Title: Mus musculus Tmem184c Transmembrane protein 184C [Q3TPR7]

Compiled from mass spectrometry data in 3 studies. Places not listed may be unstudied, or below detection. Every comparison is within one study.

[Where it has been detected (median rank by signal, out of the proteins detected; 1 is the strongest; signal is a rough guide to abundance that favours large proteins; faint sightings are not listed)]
- primary neurons: rank 6100 of 9200 (1 study)

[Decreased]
- 8F mini-oocytes (day 21) vs in vivo fully grown oocytes [oocyte-like cells (mini-oocytes) induced in culture from mouse embryonic stem cells vs fully grown oocytes collected from ovaries of mice]: 1.8x (n=3)

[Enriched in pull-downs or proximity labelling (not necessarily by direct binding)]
- LysoTag lysosome IP vs mock IP, VPS35 D620N [anti-HA pull-downs from immortalized mouse embryonic fibroblasts]: quantified only in D620N lysosome IP (n=6)
- LysoTag lysosome IP vs mock IP [anti-HA pull-downs from homozygous VPS35 D620N knock-in mouse embryonic fibroblasts]: 11x (n=6)